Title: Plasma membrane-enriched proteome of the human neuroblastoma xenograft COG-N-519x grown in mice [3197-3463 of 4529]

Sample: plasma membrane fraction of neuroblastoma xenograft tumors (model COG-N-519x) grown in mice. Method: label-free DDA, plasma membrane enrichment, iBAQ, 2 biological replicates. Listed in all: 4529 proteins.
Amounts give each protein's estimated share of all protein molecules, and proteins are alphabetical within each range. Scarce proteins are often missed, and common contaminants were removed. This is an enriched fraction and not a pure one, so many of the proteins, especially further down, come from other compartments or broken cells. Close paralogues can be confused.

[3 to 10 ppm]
• ACADVL Very long-chain specific acyl-CoA dehydrogenase, mitochondrial [P49748] [usual location: mitochondrion]
• ACVR2B Activin receptor type-2B [Q13705] [usual location: cell membrane]
• ADAM17 Disintegrin and metalloproteinase domain-containing protein 17 [P78536] [usual location: cell membrane]
• ADAR Double-stranded RNA-specific adenosine deaminase [P55265] [usual location: cytoplasm and nucleus]
• ADCY6 Adenylate cyclase type 6 [O43306] [usual location: cell membrane and cell projection]
• ADD3 Gamma-adducin [Q9UEY8] [usual location: cytoplasm and cytoskeleton]
• AFDN Afadin [P55196] [usual location: cell junction and adherens junction]
• AK3 GTP:AMP phosphotransferase AK3, mitochondrial [Q9UIJ7] [usual location: mitochondrion]
• ALDH1B1 Aldehyde dehydrogenase X, mitochondrial [P30837] [usual location: mitochondrion]
• ANKRD13A Ankyrin repeat domain-containing protein 13A [Q8IZ07] [usual location: cell membrane and late endosome]
• ANTKMT Adenine nucleotide translocase lysine N-methyltransferase [Q9BQD7] [usual location: mitochondrion]
• AP1S2 AP-1 complex subunit sigma-2 [P56377] [usual location: Golgi and cytoplasmic vesicle membrane]
• ARMCX2 Armadillo repeat-containing X-linked protein 2 [Q7L311] [usual location: mitochondrion]
• ARV1 Protein ARV1 [Q9H2C2] [usual location: endoplasmic reticulum]
• ATG5 Autophagy protein 5 [Q9H1Y0] [usual location: cytoplasm and preautophagosomal structure membrane]
• ATP1A2 Sodium/potassium-transporting ATPase subunit alpha-2 [P50993] [usual location: membrane and cell membrane]
• ATPAF1 ATP synthase mitochondrial F1 complex assembly factor 1 [Q5TC12] [usual location: mitochondrion]
• BMPR2 Bone morphogenetic protein receptor type-2 [Q13873] [usual location: cell membrane]
• BORCS5 BLOC-1-related complex subunit 5 [Q969J3] [usual location: lysosome]
• BRAT1 Integrator complex assembly factor BRAT1 [Q6PJG6] [usual location: nucleus and cytoplasm]
• C19orf25 UPF0449 protein C19orf25 [Q9UFG5]
• CACNB3 Voltage-dependent L-type calcium channel subunit beta-3 [P54284] [usual location: cytoplasm]
• CD177 CD177 antigen [Q8N6Q3] [usual location: cell membrane and membrane raft]
• CD93 Complement component C1q receptor [Q9NPY3] [usual location: cell membrane]
• CDH12 Cadherin-12 [P55289] [usual location: cell membrane]
• CDK2 Cyclin-dependent kinase 2 [P24941] [usual location: cytoplasm and cytoskeleton]
• CDK9 Cyclin-dependent kinase 9 [P50750] [usual location: nucleus and cytoplasm]
• CKMT2 Creatine kinase S-type, mitochondrial [P17540] [usual location: mitochondrion]
• CLCN5 H(+)/Cl(-) exchange transporter 5 [P51795] [usual location: Golgi and endosome membrane]
• CLIP2 CAP-Gly domain-containing linker protein 2 [Q9UDT6] [usual location: cytoplasm and cytoskeleton]
• COG6 Conserved oligomeric Golgi complex subunit 6 [Q9Y2V7] [usual location: Golgi]
• COG7 Conserved oligomeric Golgi complex subunit 7 [P83436] [usual location: Golgi]
• COLEC12 Collectin-12 [Q5KU26] [usual location: membrane]
• COMMD3 COMM domain-containing protein 3 [Q9UBI1] [usual location: cytoplasm and nucleus]
• COQ8B Atypical kinase COQ8B, mitochondrial [Q96D53] [usual location: mitochondrion and cytoplasm]
• COQ9 Ubiquinone biosynthesis protein COQ9, mitochondrial [O75208] [usual location: mitochondrion]
• CPVL Probable serine carboxypeptidase CPVL [Q9H3G5]
• CRACR2A EF-hand calcium-binding domain-containing protein 4B [Q9BSW2] [usual location: cytoplasm and cytoskeleton]
• CSTF1 Cleavage stimulation factor subunit 1 [Q05048] [usual location: nucleus]
• CUL4A Cullin-4A [Q13619]
• CYRIA CYFIP-related Rac1 interactor A [Q9H0Q0] [usual location: membrane]
• DAG1 Dystroglycan 1 [Q14118] [usual location: secreted and extracellular space]
• DDX47 Probable ATP-dependent RNA helicase DDX47 [Q9H0S4] [usual location: nucleus and nucleolus]
• DGAT1 Diacylglycerol O-acyltransferase 1 [O75907] [usual location: endoplasmic reticulum]
• DIS3 Exosome complex exonuclease RRP44 [Q9Y2L1] [usual location: cytoplasm and nucleus]
• DNAJB14 DnaJ homolog subfamily B member 14 [Q8TBM8] [usual location: endoplasmic reticulum and nucleus]
• DNAJB4 DnaJ homolog subfamily B member 4 [Q9UDY4] [usual location: cytoplasm and cell membrane]
• DNM1 Dynamin-1 [Q05193] [usual location: cell membrane and membrane]
• DPP6 A-type potassium channel modulatory protein DPP6 [P42658] [usual location: cell membrane]
• DPYSL3 Dihydropyrimidinase-related protein 3 [Q14195] [usual location: cytoplasm and cell projection]
• DST Dystonin [Q03001] [usual location: cytoplasm and cytoskeleton]
• DTNB Dystrobrevin beta [O60941] [usual location: cytoplasm and postsynaptic density]
• EBNA1BP2 Probable rRNA-processing protein EBP2 [Q99848] [usual location: nucleus and nucleolus]
• EDEM3 ER degradation-enhancing alpha-mannosidase-like protein 3 [Q9BZQ6] [usual location: endoplasmic reticulum]
• EFR3A Protein EFR3 homolog A [Q14156] [usual location: cell membrane and cytoplasm]
• EHD4 EH domain-containing protein 4 [Q9H223] [usual location: early endosome membrane and recycling endosome membrane]
• EIF2B4 Translation initiation factor eIF2B subunit delta [Q9UI10] [usual location: cytoplasm and cytosol]
• ELMO2 Engulfment and cell motility protein 2 [Q96JJ3] [usual location: cytoplasm and cytosol]
• EMG1 Ribosomal RNA small subunit methyltransferase NEP1 [Q92979] [usual location: nucleus and nucleolus]
• ENAH Protein enabled homolog [Q8N8S7] [usual location: cytoplasm and cytoskeleton]
• ERBIN Erbin [Q96RT1] [usual location: cell junction and hemidesmosome]
• EXOC2 Exocyst complex component 2 [Q96KP1] [usual location: midbody and midbody ring]
• FBXO22 F-box only protein 22 [Q8NEZ5] [usual location: cytoplasm and nucleus]
• FERMT2 Fermitin family homolog 2 [Q96AC1] [usual location: cytoplasm and cell cortex]
• FGB Fibrinogen beta chain [P02675] [usual location: secreted]
• FN1 Fibronectin [P02751] [usual location: secreted and extracellular space]
• FRMD5 FERM domain-containing protein 5 [Q7Z6J6] [usual location: membrane and cell junction]
• FUNDC1 FUN14 domain-containing protein 1 [Q8IVP5] [usual location: mitochondrion]
• GABPA GA-binding protein alpha chain [Q06546] [usual location: nucleus]
• GALC Galactocerebrosidase [P54803] [usual location: lysosome]
• GEMIN2 Gem-associated protein 2 [O14893] [usual location: nucleus and gem]
• GEMIN4 Gem-associated protein 4 [P57678] [usual location: cytoplasm and nucleus]
• GGH Gamma-glutamyl hydrolase [Q92820] [usual location: secreted and extracellular space]
• GID8 Glucose-induced degradation protein 8 homolog [Q9NWU2] [usual location: cytoplasm and nucleus]
• GIT1 ARF GTPase-activating protein GIT1 [Q9Y2X7] [usual location: cytoplasm and synapse]
• GJC1 Gap junction gamma-1 protein [P36383] [usual location: cell membrane and cell junction]
• GLCE D-glucuronyl C5-epimerase [O94923] [usual location: Golgi]
• GLS Glutaminase kidney isoform, mitochondrial [O94925] [usual location: mitochondrion and cytoplasm]
• GNB3 Guanine nucleotide-binding protein G(I)/G(S)/G(T) subunit beta-3 [P16520]
• GNE Bifunctional UDP-N-acetylglucosamine 2-epimerase/N-acetylmannosamine kinase [Q9Y223] [usual location: cytoplasm and cytosol]
• GOLGA2 Golgin subfamily A member 2 [Q08379] [usual location: Golgi and endoplasmic reticulum]
• GON7 EKC/KEOPS complex subunit GON7 [Q9BXV9] [usual location: nucleus]
• GOPC Golgi-associated PDZ and coiled-coil motif-containing protein [Q9HD26] [usual location: cytoplasm and Golgi]
• GPC4 Glypican-4 [O75487] [usual location: cell membrane and secreted]
• GPR180 Integral membrane protein GPR180 [Q86V85] [usual location: membrane]
• GPR22 G-protein coupled receptor 22 [Q99680] [usual location: cell membrane]
• GRIPAP1 GRIP1-associated protein 1 [Q4V328] [usual location: early endosome membrane and recycling endosome membrane]
• GSN Gelsolin [P06396] [usual location: cytoplasm and cytoskeleton]
• GTF3C1 General transcription factor 3C polypeptide 1 [Q12789] [usual location: nucleus]
• GTF3C3 General transcription factor 3C polypeptide 3 [Q9Y5Q9] [usual location: nucleus]
• GUCY1B1 Guanylate cyclase soluble subunit beta-1 [Q02153] [usual location: cytoplasm]
• HCFC1 Host cell factor 1 [P51610] [usual location: cytoplasm and nucleus]
• HDHD5 Haloacid dehalogenase-like hydrolase domain-containing 5 [Q9BXW7]
• HEXA Beta-hexosaminidase subunit alpha [P06865] [usual location: lysosome]
• HNRNPUL1 Heterogeneous nuclear ribonucleoprotein U-like protein 1 [Q9BUJ2] [usual location: nucleus]
• HOOK3 Protein Hook homolog 3 [Q86VS8] [usual location: cytoplasm and cytoskeleton]
• HS1BP3 HCLS1-binding protein 3 [Q53T59]
• HSPA12B Heat shock 70 kDa protein 12B [Q96MM6]
• HSPA1L Heat shock 70 kDa protein 1-like [P34931]
• HTATSF1 17S U2 SnRNP complex component HTATSF1 [O43719] [usual location: nucleus and chromosome]
• INPP5A Inositol polyphosphate-5-phosphatase A [Q14642] [usual location: cell membrane and cell projection]
• JPT2 Jupiter microtubule associated homolog 2 [Q9H910] [usual location: cytoplasm and nucleus]
• KATNAL1 Katanin p60 ATPase-containing subunit A-like 1 [Q9BW62] [usual location: cytoplasm and cytoskeleton]
• KCTD2 BTB/POZ domain-containing protein KCTD2 [Q14681]
• KIAA1549L UPF0606 protein KIAA1549L [Q6ZVL6] [usual location: membrane]
• KLC2 Kinesin light chain 2 [Q9H0B6] [usual location: cytoplasm and cytoskeleton]
• LGALS3BP Galectin-3-binding protein [Q08380] [usual location: secreted and extracellular space]
• LINGO1 Leucine-rich repeat and immunoglobulin-like domain-containing nogo receptor-interacting protein 1 [Q96FE5] [usual location: cell membrane]
• LMF2 Lipase maturation factor 2 [Q9BU23] [usual location: endoplasmic reticulum]
• LMNA Prelamin-A/C [P02545] [usual location: nucleus and nucleoplasm]
• LMTK2 Serine/threonine-protein kinase LMTK2 [Q8IWU2] [usual location: membrane]
• LPP Lipoma-preferred partner [Q93052] [usual location: nucleus and cytoplasm]
• LRBA Lipopolysaccharide-responsive and beige-like anchor protein [P50851] [usual location: cell membrane and endoplasmic reticulum]
• LRRC15 Leucine-rich repeat-containing protein 15 [Q8TF66] [usual location: cell membrane]
• LRRC8B Volume-regulated anion channel subunit LRRC8B [Q6P9F7] [usual location: cell membrane and endoplasmic reticulum]
• LSM12 Protein LSM12 [Q3MHD2] [usual location: cytoplasm]
• LTBR Tumor necrosis factor receptor superfamily member 3 [P36941] [usual location: membrane]
• LUC7L Putative RNA-binding protein Luc7-like 1 [Q9NQ29]
• MAGED1 Melanoma-associated antigen D1 [Q9Y5V3] [usual location: cytoplasm and cell membrane]
• MAP4 Microtubule-associated protein 4 [P27816] [usual location: cytoplasm and cytoskeleton]
• MAPK3 Mitogen-activated protein kinase 3 [P27361] [usual location: cytoplasm and nucleus]
• MAPK8IP3 C-Jun-amino-terminal kinase-interacting protein 3 [Q9UPT6] [usual location: cytoplasm and Golgi]
• MARK2 Serine/threonine-protein kinase MARK2 [Q7KZI7] [usual location: cell membrane and cytoplasm]
• MBD3 Methyl-CpG-binding domain protein 3 [O95983] [usual location: nucleus and chromosome]
• MGAT5 Alpha-1,6-mannosylglycoprotein 6-beta-N-acetylglucosaminyltransferase A [Q09328] [usual location: Golgi and secreted]
• MIEF1 Mitochondrial dynamics protein MIEF1 [Q9NQG6] [usual location: mitochondrion]
• MREG Melanoregulin [Q8N565] [usual location: apical cell membrane and melanosome membrane]
• MRPL39 Large ribosomal subunit protein mL39 [Q9NYK5] [usual location: mitochondrion]
• MRPS18A Large ribosomal subunit protein mL66 [Q9NVS2] [usual location: mitochondrion]
• MRPS9 Small ribosomal subunit protein uS9m [P82933] [usual location: mitochondrion]
• MTHFD1L Monofunctional C1-tetrahydrofolate synthase, mitochondrial [Q6UB35] [usual location: mitochondrion]
• MUL1 Mitochondrial ubiquitin ligase activator of NFKB 1 [Q969V5] [usual location: mitochondrion and peroxisome]
• MYG1 MYG1 exonuclease [Q9HB07] [usual location: nucleus and nucleoplasm]
• NARS2 Asparaginyl-tRNA synthetase [Q96I59] [usual location: mitochondrion]
• NAXD ATP-dependent (S)-NAD(P)H-hydrate dehydratase [Q8IW45] [usual location: mitochondrion]
• NCOA5 Nuclear receptor coactivator 5 [Q9HCD5] [usual location: nucleus]
• NDE1 Nuclear distribution protein nudE homolog 1 [Q9NXR1] [usual location: cytoplasm and cytoskeleton]
• NEDD4 E3 ubiquitin-protein ligase NEDD4 [P46934] [usual location: cytoplasm and nucleus]
• NME3 Nucleoside diphosphate kinase 3 [Q13232] [usual location: mitochondrion and cytoplasm]
• NMNAT2 Nicotinamide/nicotinic acid mononucleotide adenylyltransferase 2 [Q9BZQ4] [usual location: Golgi and cytoplasmic vesicle membrane]
• NOP14 Nucleolar protein 14 [P78316] [usual location: nucleus and nucleolus]
• NOP2 28S rRNA (cytosine(4447)-C(5))-methyltransferase [P46087] [usual location: nucleus and nucleolus]
• NPY2R Neuropeptide Y receptor type 2 [P49146] [usual location: cell membrane]
• NT5C 5'(3')-deoxyribonucleotidase, cytosolic type [Q8TCD5] [usual location: cytoplasm]
• NTPCR Cancer-related nucleoside-triphosphatase [Q9BSD7]
• NUDCD3 NudC domain-containing protein 3 [Q8IVD9]
• NUDT15 Nucleotide triphosphate diphosphatase NUDT15 [Q9NV35]
• NUP50 Nuclear pore complex protein Nup50 [Q9UKX7] [usual location: nucleus and nuclear pore complex]
• OGFR Opioid growth factor receptor [Q9NZT2] [usual location: cytoplasm and nucleus]
• OGT UDP-N-acetylglucosamine--peptide N-acetylglucosaminyltransferase 110 kDa subunit [O15294] [usual location: nucleus and cytoplasm]
• PAK4 Serine/threonine-protein kinase PAK 4 [O96013] [usual location: cytoplasm]
• PC Pyruvate carboxylase, mitochondrial [P11498] [usual location: mitochondrion]
• PCDH1 Protocadherin-1 [Q08174] [usual location: cell junction and cell membrane]
• PCDHB3 Protocadherin beta-3 [Q9Y5E6] [usual location: cell membrane]
• PDLIM1 PDZ and LIM domain protein 1 [O00151] [usual location: cytoplasm and cytoskeleton]
• PDZD8 PDZ domain-containing protein 8 [Q8NEN9] [usual location: endoplasmic reticulum]
• PEX3 Peroxisomal biogenesis factor 3 [P56589] [usual location: peroxisome]
• PGAM2 Phosphoglycerate mutase 2 [P15259]
• PICALM Phosphatidylinositol-binding clathrin assembly protein [Q13492] [usual location: cell membrane and membrane]
• PIH1D1 PIH1 domain-containing protein 1 [Q9NWS0] [usual location: nucleus]
• PLIN1 Perilipin-1 [O60240] [usual location: endoplasmic reticulum and lipid droplet]
• PLS3 Plastin-3 [P13797] [usual location: cytoplasm]
• PNPLA2 Patatin-like phospholipase domain-containing protein 2 [Q96AD5] [usual location: lipid droplet and cell membrane]
• POLA2 DNA polymerase alpha subunit B [Q14181] [usual location: nucleus]
• POLDIP3 Polymerase delta-interacting protein 3 [Q9BY77] [usual location: nucleus and cytoplasm]
• PPA2 Inorganic pyrophosphatase 2, mitochondrial [Q9H2U2] [usual location: mitochondrion]
• PPP2R5D Serine/threonine-protein phosphatase 2A 56 kDa regulatory subunit delta isoform [Q14738] [usual location: cytoplasm and nucleus]
• PPP3R1 Calcineurin subunit B type 1 [P63098] [usual location: cytoplasm and cytosol]
• PPP4R2 Serine/threonine-protein phosphatase 4 regulatory subunit 2 [Q9NY27] [usual location: cytoplasm and cytoskeleton]
• PRKAA1 5'-AMP-activated protein kinase catalytic subunit alpha-1 [Q13131] [usual location: cytoplasm and nucleus]
• PRUNE1 Exopolyphosphatase PRUNE1 [Q86TP1] [usual location: cytoplasm and nucleus]
• PSPH Phosphoserine phosphatase [P78330] [usual location: cytoplasm and cytosol]
• PTPN2 Tyrosine-protein phosphatase non-receptor type 2 [P17706] [usual location: endoplasmic reticulum and nucleus]
• PTPN9 Tyrosine-protein phosphatase non-receptor type 9 [P43378] [usual location: cytoplasm]
• PTPRG Receptor-type tyrosine-protein phosphatase gamma [P23470] [usual location: membrane]
• PURB Transcriptional regulator protein Pur-beta [Q96QR8] [usual location: nucleus]
• QNG1 Queuosine 5'-phosphate N-glycosylase/hydrolase [Q5T6V5]
• QSOX1 Sulfhydryl oxidase 1 [O00391] [usual location: Golgi and secreted]
• RAB9B Ras-related protein Rab-9B [Q9NP90] [usual location: cell membrane and cytoplasmic vesicle]
• RAD50 DNA repair protein RAD50 [Q92878] [usual location: nucleus and chromosome]
• RALGAPB Ral GTPase-activating protein subunit beta [Q86X10]
• RBM12 RNA-binding protein 12 [Q9NTZ6] [usual location: nucleus]
• REEP2 Receptor expression-enhancing protein 2 [Q9BRK0] [usual location: membrane]
• RGS4 Regulator of G-protein signaling 4 [P49798]
• RNF139 E3 ubiquitin-protein ligase RNF139 [Q8WU17] [usual location: endoplasmic reticulum]
• RNPEP Aminopeptidase B [Q9H4A4] [usual location: secreted]
• ROBO1 Roundabout homolog 1 [Q9Y6N7] [usual location: cell membrane and cell projection]
• ROCK2 Rho-associated protein kinase 2 [O75116] [usual location: cytoplasm and cell membrane]
• RPTOR Regulatory-associated protein of mTOR [Q8N122] [usual location: lysosome and cytoplasm]
• SAMD4B Protein Smaug homolog 2 [Q5PRF9] [usual location: cytoplasm and nucleus]
• SCAP Sterol regulatory element-binding protein cleavage-activating protein [Q12770] [usual location: endoplasmic reticulum and Golgi]
• SCG5 Neuroendocrine protein 7B2 [P05408] [usual location: secreted]
• SCP2 Sterol carrier protein 2 [P22307] [usual location: peroxisome and cytoplasm]
• SEMA4C Semaphorin-4C [Q9C0C4] [usual location: postsynaptic density membrane and cytoplasmic vesicle]
• SEPTIN3 Neuronal-specific septin-3 [Q9UH03] [usual location: cytoplasm and cytoskeleton]
• SERPINF1 Pigment epithelium-derived factor [P36955] [usual location: secreted and melanosome]
• SLC25A17 Peroxisomal membrane protein PMP34 [O43808] [usual location: cytoplasm and peroxisome]
• SLC25A25 Mitochondrial adenyl nucleotide antiporter SLC25A25 [Q6KCM7] [usual location: mitochondrion]
• SLC37A3 Sugar phosphate exchanger 3 [Q8NCC5] [usual location: endoplasmic reticulum and lysosome]
• SLC37A4 Glucose-6-phosphate exchanger SLC37A4 [O43826] [usual location: endoplasmic reticulum]
• SLC38A10 Solute carrier family 38 member 10 [Q9HBR0] [usual location: membrane]
• SLC43A2 Large neutral amino acids transporter small subunit 4 [Q8N370] [usual location: cell membrane and basolateral cell membrane]
• SLC4A7 Sodium bicarbonate cotransporter 3 [Q9Y6M7] [usual location: basolateral cell membrane and apical cell membrane]
• SMPD3 Sphingomyelin phosphodiesterase 3 [Q9NY59] [usual location: Golgi and cell membrane]
• SNRNP70 U1 small nuclear ribonucleoprotein 70 kDa [P08621] [usual location: nucleus and nucleoplasm]
• SNX24 Sorting nexin-24 [Q9Y343] [usual location: cytoplasmic vesicle membrane]
• SNX30 Sorting nexin-30 [Q5VWJ9] [usual location: early endosome membrane]
• SORL1 Sortilin-related receptor [Q92673] [usual location: Golgi and endosome membrane]
• SPAG7 Sperm-associated antigen 7 [O75391] [usual location: nucleus]
• SPAST Spastin [Q9UBP0] [usual location: membrane and endoplasmic reticulum]
• SPG21 Maspardin [Q9NZD8] [usual location: cytoplasm and cytosol]
• SPPL3 Signal peptide peptidase-like 3 [Q8TCT6] [usual location: endoplasmic reticulum and Golgi]
• SRCIN1 SRC kinase signaling inhibitor 1 [Q9C0H9] [usual location: cytoplasm and cytoskeleton]
• ST3GAL2 CMP-N-acetylneuraminate-beta-galactosamide-alpha-2,3-sialyltransferase 2 [Q16842] [usual location: Golgi and secreted]
• STIM2 Stromal interaction molecule 2 [Q9P246] [usual location: endoplasmic reticulum]
• STRN4 Striatin-4 [Q9NRL3] [usual location: cytoplasm]
• STUB1 E3 ubiquitin-protein ligase CHIP [Q9UNE7] [usual location: cytoplasm and nucleus]
• STX17 Syntaxin-17 [P56962] [usual location: endoplasmic reticulum and smooth endoplasmic reticulum membrane]
• SUCLG1 Succinate--CoA ligase [ADP/GDP-forming] subunit alpha, mitochondrial [P53597] [usual location: mitochondrion]
• SYAP1 Synapse-associated protein 1 [Q96A49] [usual location: cytoplasm and perinuclear region]
• SYMPK Symplekin [Q92797] [usual location: cytoplasm and cytoskeleton]
• SYNGR3 Synaptogyrin-3 [O43761] [usual location: cytoplasmic vesicle and secretory vesicle]
• TACO1 Translational activator of cytochrome c oxidase 1 [Q9BSH4] [usual location: mitochondrion]
• TBC1D24 TBC1 domain family member 24 [Q9ULP9] [usual location: cell membrane and cytoplasm]
• TERF2 Telomeric repeat-binding factor 2 [Q15554] [usual location: nucleus and chromosome]
• TERF2IP Telomeric repeat-binding factor 2-interacting protein 1 [Q9NYB0] [usual location: nucleus and cytoplasm]
• TFCP2 Alpha-globin transcription factor CP2 [Q12800] [usual location: nucleus]
• THRAP3 Thyroid hormone receptor-associated protein 3 [Q9Y2W1] [usual location: nucleus and nucleoplasm]
• TIGAR Fructose-2,6-bisphosphatase TIGAR [Q9NQ88] [usual location: cytoplasm and nucleus]
• TMCC2 Transmembrane and coiled-coil domains protein 2 [O75069] [usual location: endoplasmic reticulum]
• TMEM176B Transmembrane protein 176B [Q3YBM2] [usual location: nucleus]
• TMEM259 Membralin [Q4ZIN3] [usual location: endoplasmic reticulum]
• TMEM263 Transmembrane protein 263 [Q8WUH6] [usual location: membrane]
• TMEM39A Transmembrane protein 39A [Q9NV64] [usual location: endoplasmic reticulum]
• TMEM9B Transmembrane protein 9B [Q9NQ34] [usual location: lysosome and early endosome membrane]
• TOM1 Target of Myb1 membrane trafficking protein [O60784] [usual location: cytoplasm and endosome membrane]
• TOMM34 Mitochondrial import receptor subunit TOM34 [Q15785] [usual location: cytoplasm and mitochondrion]
• TOP2B DNA topoisomerase 2-beta [Q02880] [usual location: nucleus and nucleolus]
• TPR Nucleoprotein TPR [P12270] [usual location: nucleus and nuclear pore complex]
• TRIM2 Tripartite motif-containing protein 2 [Q9C040] [usual location: cytoplasm]
• TRIM32 E3 ubiquitin-protein ligase TRIM32 [Q13049] [usual location: cytoplasm and mitochondrion]
• TRIM65 E3 ubiquitin-protein ligase TRIM65 [Q6PJ69] [usual location: cytoplasm]
• TTC28 Tetratricopeptide repeat protein 28 [Q96AY4] [usual location: cytoplasm and cytoskeleton]
• TXNDC15 Thioredoxin domain-containing protein 15 [Q96J42] [usual location: cell projection and cilium membrane]
• TXNL4A Thioredoxin-like protein 4A [P83876] [usual location: nucleus]
• UBA3 NEDD8-activating enzyme E1 catalytic subunit [Q8TBC4]
• UBA6 Ubiquitin-like modifier-activating enzyme 6 [A0AVT1]
• UBE4A Ubiquitin conjugation factor E4 A [Q14139] [usual location: cytoplasm]
• UFC1 Ubiquitin-fold modifier-conjugating enzyme 1 [Q9Y3C8]
• UFD1 Ubiquitin recognition factor in ER-associated degradation protein 1 [Q92890] [usual location: nucleus and cytoplasm]
• UROD Uroporphyrinogen decarboxylase [P06132] [usual location: cytoplasm and cytosol]
• USP13 Ubiquitin carboxyl-terminal hydrolase 13 [Q92995] [usual location: cytoplasm]
• USP39 Ubiquitin carboxyl-terminal hydrolase 39 [Q53GS9] [usual location: nucleus]
• VPS11 Vacuolar protein sorting-associated protein 11 homolog [Q9H270] [usual location: endosome and late endosome membrane]
• VPS36 Vacuolar protein-sorting-associated protein 36 [Q86VN1] [usual location: cytoplasm and endosome]
• VSNL1 Visinin-like protein 1 [P62760]
• WASL Actin nucleation-promoting factor WASL [O00401] [usual location: cytoplasm and cytoskeleton]
• WDR4 tRNA (guanine-N(7)-)-methyltransferase non-catalytic subunit WDR4 [P57081] [usual location: nucleus and chromosome]
• WDR91 WD repeat-containing protein 91 [A4D1P6] [usual location: early endosome membrane and late endosome membrane]
• WFS1 Wolframin [O76024] [usual location: endoplasmic reticulum and cytoplasmic vesicle]
• WIPI2 WD repeat domain phosphoinositide-interacting protein 2 [Q9Y4P8] [usual location: preautophagosomal structure membrane]
• WTAP Pre-mRNA-splicing regulator WTAP [Q15007] [usual location: nucleus and nucleoplasm]
• YES1 Tyrosine-protein kinase Yes [P07947] [usual location: cell membrane and cytoplasm]
• YTHDF2 YTH domain-containing family protein 2 [Q9Y5A9] [usual location: cytoplasm and cytosol]
• ZC3HAV1 Zinc finger CCCH-type antiviral protein 1 [Q7Z2W4] [usual location: cytoplasm and nucleus]
• ZNF326 DBIRD complex subunit ZNF326 [Q5BKZ1] [usual location: nucleus]
• ZNRF2 E3 ubiquitin-protein ligase ZNRF2 [Q8NHG8] [usual location: endosome membrane and lysosome]